Mytilus galloprovincialis MGAL_10B029984 Molecular chaperone DnaK [A0A8B6FW92]

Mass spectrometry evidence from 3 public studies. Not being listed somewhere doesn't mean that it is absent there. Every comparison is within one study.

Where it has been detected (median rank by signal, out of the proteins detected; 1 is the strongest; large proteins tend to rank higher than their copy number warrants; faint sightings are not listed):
• oocytes | #41 of 2700 (1 study)
• gill | #260 of 3600 (1 study)
• hemocytes | #520 of 1100 (1 study)